**TG 52:6**

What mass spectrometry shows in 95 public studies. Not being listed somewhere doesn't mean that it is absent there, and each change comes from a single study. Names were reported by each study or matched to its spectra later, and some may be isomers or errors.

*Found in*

• blood plasma (Homo sapiens)	18 studies
• liver (Mus musculus)	8 studies
• blood serum (Homo sapiens)	7 studies
• blood plasma (Mus musculus)	6 studies
• feces (Homo sapiens)	4 studies
• blood plasma (Rattus norvegicus)	4 studies
• subcutaneous adipose tissue (Homo sapiens)	3 studies
• heart (Mus musculus)	3 studies
• sciatic nerve (Mus musculus)	3 studies
• visceral adipose tissue (Homo sapiens)	2 studies
• Huh-7 Lok cells (Homo sapiens)	2 studies
• cecal contents (Mus musculus)	2 studies
• retina (Mus musculus)	2 studies
• skeletal muscle (Mus musculus)	2 studies
• cerebral cortex (Mus musculus)	2 studies
• liver (Rattus norvegicus)	2 studies
• feces (microbial community with Homo sapiens)	2 studies
• eggs (Aedes albopictus)	1 study
• seed (Arabidopsis thaliana)	1 study
• ileum (Canis lupus familiaris)	1 study
• fruit (Fragaria x ananassa)	1 study
• adipocytes (Homo sapiens)	1 study
• Huh7 cells (Homo sapiens)	1 study
• GSC 8-11 cells (Homo sapiens)	1 study
• pancreatic cyst fluid (Homo sapiens)	1 study
• skeletal muscle (Homo sapiens)	1 study
• muscle (Homo sapiens)	1 study
• K562 cells (Homo sapiens)	1 study
• tongue (Homo sapiens)	1 study
• BT-549 cells (Homo sapiens)	1 study
• CD4+ T cells (Homo sapiens)	1 study
• breast milk (Homo sapiens)	1 study
• liver (Homo sapiens)	1 study
• prostate (Homo sapiens)	1 study
• BE(2) cells (Homo sapiens)	1 study
• CHLA-122 cells (Homo sapiens)	1 study
• CHLA-15 cells (Homo sapiens)	1 study
• hepatocytes (Homo sapiens)	1 study
• thyroid (Homo sapiens)	1 study
• aortic valve (Homo sapiens)	1 study
• Hep3B cells (Homo sapiens)	1 study
• proximal small intestine (Mus musculus)	1 study
• distal small intestine (Mus musculus)	1 study
• gastric antrum (Mus musculus)	1 study
• gastric corpus (Mus musculus)	1 study
• dorsal root ganglion (Mus musculus)	1 study
• macrophages (Mus musculus)	1 study
• epididymal adipose tissue (Mus musculus)	1 study
• cecum (Mus musculus)	1 study
• cecum (Mus musculus with Bacteroides thetaiotaomicron)	1 study
• kidney (Mus musculus)	1 study
• lung airways (Mus musculus)	1 study
• blood serum (Mus musculus)	1 study
• inguinal adipose tissue (Mus musculus)	1 study
• perigonadal adipose tissue (Mus musculus)	1 study
• MC38 tumor (Mus musculus)	1 study
• visceral adipose tissue (Mus musculus)	1 study
• feces (Mus musculus)	1 study
• CD4+ T cells (Mus musculus)	1 study
• portal vein plasma (Mus musculus)	1 study
• supraspinatus muscle (Rattus norvegicus)	1 study
• distal colon (Rattus norvegicus)	1 study
• colon (Rattus norvegicus)	1 study
• intestinal neoplasm (Rattus norvegicus)	1 study
• blood serum (Rattus norvegicus)	1 study
• gastrocnemius muscle (Rattus norvegicus)	1 study
• heart (Rattus norvegicus)	1 study
• kidney (Rattus norvegicus)	1 study
• lung (Rattus norvegicus)	1 study
• fruit (Solanum lycopersicum)	1 study

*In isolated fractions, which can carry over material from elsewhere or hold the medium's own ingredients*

• culture medium (Homo sapiens)	1 study
• blood plasma, HDL (Homo sapiens)	1 study
• gastric antrum, isolated glands (Mus musculus)	1 study
• gastric corpus, isolated glands (Mus musculus)	1 study
• blood plasma, lipoprotein fractions (Mus musculus)	1 study

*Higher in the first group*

• metabolic syndrome (visit 1) vs control [blood plasma of adult humans]: 1.6× (n=10)
• diet reversal to 10% fat vs continued high-fat diet, at 24 weeks [blood plasma of male C57BL/6 mice]: 1.7× (n=8)
• GLA-rich borage oil meal vs control fat meal, both at 2 h [blood plasma of healthy adults in a meal-challenge crossover study]: 5.3× (n=20)
• GLA-rich borage oil meal vs control fat meal, both at 4 h [blood plasma of healthy adults in a meal-challenge crossover study]: 5× (n=20)
• 2 h after GLA-rich meal vs fasting baseline [blood plasma of healthy adults in a meal-challenge crossover study]: 8.3× (n=22)
• 2 h vs 0 h after a gamma-linolenic acid (borage oil) meal [blood plasma of healthy adult volunteers]: 9.6× (n=22)
• 4 h vs 0 h after a gamma-linolenic acid (borage oil) meal [blood plasma of healthy adult volunteers]: 9.2× (n=22)
• gamma-linolenic acid (borage oil) meal vs control-fat meal, 2 h after the meal [blood plasma of healthy adult volunteers]: 6.2× (n=20)
• gamma-linolenic acid (borage oil) meal vs control-fat meal, 4 h after the meal [blood plasma of healthy adult volunteers]: 5.4× (n=20)
• 2 h after GLA-rich borage oil meal vs before the meal [blood plasma of healthy adults]: 8.4× (n=22)
• 4 h after GLA-rich borage oil meal vs before the meal [blood plasma of healthy adults]: 7.9× (n=22)
• GLA-rich borage oil meal vs control fat meal, both 2 h after the meal [blood plasma of healthy adults]: 5.8× (n=20)
• GLA-rich borage oil meal vs control fat meal, both 4 h after the meal [blood plasma of healthy adults]: 5.4× (n=20)
• 2 h vs 0 h after gamma-linolenic acid fat meal [blood plasma of healthy adults]: 9.3× (n=22)
• 4 h vs 0 h after gamma-linolenic acid fat meal [blood plasma of healthy adults]: 8.4× (n=22)
• gamma-linolenic acid fat meal vs control fat meal, 2 h after the meal [blood plasma of healthy adults]: 6.1× (n=20)
• gamma-linolenic acid fat meal vs control fat meal, 4 h after the meal [blood plasma of healthy adults]: 5.5× (n=20)
• 2 h vs 0 h after a gamma-linolenic acid-rich fat meal [blood plasma of healthy adults]: 9.5× (n=22)
• 4 h vs 0 h after a gamma-linolenic acid-rich fat meal [blood plasma of healthy adults]: 8.7× (n=22)
• gamma-linolenic acid-rich fat vs control fat meal, 2 h after the meal [blood plasma of healthy adults]: 6× (n=20)
• gamma-linolenic acid-rich fat vs control fat meal, 4 h after the meal [blood plasma of healthy adults]: 5.2× (n=20)
• GLA fat meal (4 h) vs control fat meal (4 h) [blood plasma of healthy adult volunteers]: 3.9× (n=20)
• 4 h after GLA fat meal vs baseline [blood plasma of healthy adult volunteers]: 5.3× (n=22)
• 2 h vs 0 h after gamma-linolenic acid fat meal [blood plasma of healthy adult humans]: 9.4× (n=22)
• 4 h vs 0 h after gamma-linolenic acid fat meal [blood plasma of healthy adult humans]: 10× (n=22)
• gamma-linolenic acid fat meal vs control fat meal, at 2 h [blood plasma of healthy adult humans]: 7.2× (n=20)
• gamma-linolenic acid fat meal vs control fat meal, at 4 h [blood plasma of healthy adult humans]: 6.2× (n=20)
• GLA-rich borage oil meal vs control fat meal, 4 h after the meal [blood plasma of healthy adults]: 6.9× (n=20)
• 2 h after GLA-rich borage oil meal vs before the meal [blood plasma of healthy adults]: 14× (n=22)
• 4 h after GLA-rich borage oil meal vs before the meal [blood plasma of healthy adults]: 13× (n=22)
• gamma-linolenic acid (borage oil) meal vs control fat meal, both at 2 h [blood plasma of healthy adults]: 6.4× (n=20)
• gamma-linolenic acid (borage oil) meal vs control fat meal, both at 4 h [blood plasma of healthy adults]: 5.8× (n=20)
• 4 h after gamma-linolenic acid (borage oil) meal vs before the meal [blood plasma of healthy adults]: 8.9× (n=22)
• trans vs cis unsaturated high-fat diet [blood plasma of Ldlr-/- mice fed a high-fat diet enriched in trans unsaturated fatty acids vs blood plasma of Ldlr-/- mice fed a high-fat diet enriched in cis unsaturated fatty acids]: 2.4× (n=10)
• eleostearic acid (25 µM, 8 h) vs vehicle, both with non-targeting siRNA [human BT-549 breast cancer cells]: 40× (n=3)
• eleostearic acid (25 µM, 8 h) vs vehicle, both with ACSL1 siRNA [human BT-549 breast cancer cells]: 25× (n=3)
• Th17 conditions vs no added cytokines, wild type [in vitro differentiated CD4+ T cells from wild-type C57BL/6 mice]: 2.1× (n=3)
• fish oil vs control [colon of rats]: 4× (n=3)
• fish oil vs no fish oil, both with AOM [colon of rats]: 3.4× (n=3)
• fish oil vs no fish oil, without tumor [distal colon of rats]: 4.1× (n=3)
• fish oil vs no fish oil, with tumor [distal colon of rats]: 6.5× (n=3)
• high-fat diet vs control diet, at 16 weeks [dorsal root ganglia of male C57BL/6 mice]: 4.6× (n=10)
• high-fat diet vs control diet, at 24 weeks [dorsal root ganglia of male C57BL/6 mice]: 3× (n=10)
• vegan diet vs omnivore diet [stool of healthy adult volunteers]: 3.9× (n=8)
• maternal high-fat diet vs maternal control diet, offspring on control diet [liver of adult male C57BL/6 mice]: 5.2× (n=5)
• trans-fatty-acid vs cis-fatty-acid high-fat diet [liver of Ldlr-/- mice]: 1.6× (n=10)
• ozone vs filtered air, saline-sensitized [microdissected lung airways of adult male BALB/c mice]: 1.6× (n=8)
• db/db diabetic vs db/m control [sciatic nerve of mice]: 1.9× (n=10)
• obese vs lean, subcutaneous depot [subcutaneous white adipose tissue pools from humans]: 3× (n=3)
• 60 days after rotator cuff tear vs before tear [left supraspinatus muscle of rats]: 13× (n=5)
• obese vs lean, visceral depot [visceral white adipose tissue pools from humans]: 2.2× (n=3)

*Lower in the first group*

• resistant starch diet vs control starch diet [blood plasma of rats]: 1.8× (n=7)
• 1 month vs baseline on the South Beach diet [plasma of obese postmenopausal breast cancer survivors on the South Beach diet weight-loss program]: 1.6× (n=10)
• high-fat diet vs control diet, at 24 weeks [blood plasma of male C57BL/6 mice]: 2.2× (n=8)
• high-fat diet with placebo vs chow diet [plasma of C57BL/6J mice from Jackson Laboratory]: 2.4× (n=3)
• high-fat diet with placebo vs chow diet [plasma of 129S1/SvImJ mice from Jackson Laboratory]: 2× (n=4)
• high-fat diet with placebo vs chow diet [plasma of 129S6/SvEvTac mice from Taconic Farms]: 3.7× (n=4)
• isoproterenol-induced myocardial ischemia vs control [plasma of male Sprague-Dawley rats]: 4.3× (n=6)
• lauric acid-rich diet vs normal chow, both with vehicle [plasma of female mice with experimental autoimmune encephalomyelitis]: 11× (n=9)
• after meal vs before meal, high-fat diet [blood plasma of rats fed a high-fat diet]: 1.8× (n=10)
• high-fat diet vs low-fat control diet, before meal [blood plasma of rats fed a high-fat diet vs blood plasma of rats fed a low-fat control diet]: 1.7× (n=10)
• high-fat diet vs low-fat control diet, after meal [blood plasma of rats fed a high-fat diet vs blood plasma of rats fed a low-fat control diet]: 2.4× (n=10)
• myriocin vs no myriocin, both on trans-unsaturated high-fat diet [blood plasma of Ldlr-/- mice fed a high-fat diet enriched in trans unsaturated fatty acids]: 1.6× (n=10)
• fasted vs fed in TgL mice after tamoxifen [serum of adult mice]: 2.2× (n=4)
• diet reversal to 10% fat vs continued high-fat diet, at 24 weeks [dorsal root ganglia of male C57BL/6 mice]: 3.8× (n=10)
• diet reversal to 10% fat vs continued high-fat diet, both with streptozotocin, at 24 weeks [dorsal root ganglia of male C57BL/6 mice]: 2.6× (n=10)
• exclusive enteral nutrition diet vs omnivore diet [stool of healthy adult volunteers]: 5.3× (n=10)
• aged (112 weeks) vs young (8 weeks) [liver of male C57BL/6J mice]: 1.9× (n=5)
• macrophage Hif1a knockout vs wild type, maternal high-fat diet and control diet for offspring [liver of adult male C57BL/6 mice]: 7.5× (n=5)
• TgLC (tamoxifen-induced LIF) vs TgL control, both fasted [liver of TgL and TgLC transgenic mice injected with tamoxifen]: 2.1× (n=8)
• TgLC (tamoxifen-induced LIF) vs TgL control, both fed [liver of TgL and TgLC transgenic mice injected with tamoxifen]: 1.9× (n=8)
• house dust mite sensitization vs saline, filtered air [microdissected lung airways of adult male BALB/c mice]: 1.8× (n=8)
• transgenic line 133 vs wild type [seeds of Arabidopsis thaliana]: 1.6× (n=5)

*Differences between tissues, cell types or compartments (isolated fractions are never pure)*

• gastric corpus vs gastric antrum [Mus musculus]: 2.5× lower (n=6)